Oryza sativa Os03g0448600, Mitotic checkpoint protein [B9F988]

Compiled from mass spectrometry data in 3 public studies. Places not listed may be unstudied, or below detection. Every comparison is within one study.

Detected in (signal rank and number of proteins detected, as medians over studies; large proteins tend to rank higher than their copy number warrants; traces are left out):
  cultured cells: no. 1100 of 1900 (1 study)
  leaf: no. 3100 of 7700 (2 studies, 2600 to 3600)
  seed: no. 3300 of 6000 (1 study)

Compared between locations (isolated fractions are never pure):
  seed vs leaf — Oryza sativa — 1.5-fold lower (n=3)